Title: DON-treated versus untreated mouse HY19636 pancreatic cancer cells: polar metabolites

Mouse HY19636 pancreatic ductal adenocarcinoma cells were treated overnight with 25 µM 6-diazo-5-oxo-L-norleucine (DON) and compared with untreated cells. DON is a glutamine analogue that covalently inactivates glutamine-dependent enzymes. These include glutamine–fructose-6-phosphate amidotransferase (hexosamine pathway), CTP synthase, carbamoyl-phosphate synthetase II, asparagine synthetase and the amidotransferases of purine synthesis. Polar metabolites were measured by HILIC LC-MS.

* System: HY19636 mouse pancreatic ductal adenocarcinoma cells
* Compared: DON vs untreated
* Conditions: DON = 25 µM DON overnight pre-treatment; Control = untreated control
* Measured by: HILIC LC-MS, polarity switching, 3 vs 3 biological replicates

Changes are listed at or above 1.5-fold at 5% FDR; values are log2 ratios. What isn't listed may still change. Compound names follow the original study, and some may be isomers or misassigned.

Of 99 compounds compared, 17 were higher and 23 lower in “DON” than in “Control”.

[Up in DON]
CAR 3:0: +2.2, 3/3 agree; UMP: +2.0, 3/3 agree; Guanidoacetic acid: +1.6, 3/3 agree; CAR 5:0: +1.4, 3/3 agree; UDP: +1.3, 3/3 agree; Carnitine: +1.3, 3/3 agree; ADP: +1.2, 3/3 agree; Proline: +1.1, 3/3 agree; Glycine: +1.0, 3/3 agree; Hypotaurine: +0.9, 3/3 agree; Phosphocreatine: +0.9, 3/3 agree; CAR 4:0: +0.9, 3/3 agree.
S-Adenosylmethionine: +0.7, 3/3 agree; UDP-glucose: +0.7, 3/3 agree; Pantothenic acid: +0.7, 3/3 agree; Glutamic acid: +0.6, 3/3 agree; Taurine: +0.6, 3/3 agree.

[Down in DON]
UDP-N-acetylglucosamine: -4.0, 3/3 agree; Cytidine: -3.0, 3/3 agree; CMP: -2.4, 3/3 agree; Ureidopropionic acid: -1.3, 3/3 agree; Glyceraldehyde 3-phosphate: -1.1, 3/3 agree; N-Acetylmethionine: -1.1, 3/3 agree; Citrulline: -1.1, 3/3 agree; Guanosine: -1.0, 3/3 agree; S-Adenosylhomocysteine: -0.9, 3/3 agree; Phosphoenolpyruvic acid: -0.9, 3/3 agree; Inosine: -0.9, 3/3 agree.
Aminoadipic acid: -0.9, 3/3 agree; Asparagine: -0.8, 3/3 agree; Ribose 5-phosphate: -0.8, 3/3 agree; 3-Phosphoglyceric acid: -0.8, 3/3 agree; Ribose 1-phosphate: -0.8, 3/3 agree; Fructose 1,6-bisphosphate: -0.8, 3/3 agree; Adenine: -0.7, 3/3 agree; cis-Aconitic acid: -0.7, 3/3 agree; Glycerol 3-phosphate: -0.7, 3/3 agree; 5-Phosphoribosylamine: -0.6, 3/3 agree; N-Acetylserine: -0.6, 3/3 agree.

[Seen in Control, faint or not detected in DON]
Orotic acid: 3/3 replicates.

The largest fall is in UDP-N-acetylglucosamine, the end product of the glutamine-dependent hexosamine pathway. CMP and cytidine also fall, which fits blocked CTP synthesis, and asparagine falls as well. Orotic acid, a product of the glutamine-dependent pyrimidine pathway, was detected only in untreated cells, while several short-chain acylcarnitines and UMP rise.